== PP_0285 Probable Fe(2+)-trafficking protein in Pseudomonas putida ==

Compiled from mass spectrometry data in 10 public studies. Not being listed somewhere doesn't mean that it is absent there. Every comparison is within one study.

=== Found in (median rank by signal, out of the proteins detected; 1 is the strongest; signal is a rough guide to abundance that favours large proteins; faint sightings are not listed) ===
* cultured cells | rank 1300 of 2100 (8 studies, middle half 1100 to 1300)

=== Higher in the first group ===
* gacA deletion vs parent strain, in engineered Pseudomonas putida KT2440 strain 2162 cells: 2x (n=4)
* isoprenol vs no isoprenol, in Pseudomonas putida KT2440 strain HGL0640 cultured in M9 glucose medium: 1.8x (n=3)
* 30 mM NaF vs no NaF in PP_3125 deletion, in Pseudomonas putida KT2440 cells in early exponential growth: 3.2x (n=3)

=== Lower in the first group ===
* acetate vs glucose as carbon source, in Pseudomonas putida KT2440 wild-type strain cultures: quantified only in WT glucose (n=3)
* glucose with acetate vs glucose alone, in Pseudomonas putida KT2440 wild-type strain cultures: 5.8x (n=3)
* CRISPRi PP_0814+PP_0815+PP_1506 vs control strain, in Pseudomonas putida KT2440 CRISPRi strains engineered for isoprenol production: quantified only in control (n=3)
* 50 uM PQQ vs DMSO, start-phase culture, in Pseudomonas putida KT2440 cells: 1.8x (n=4)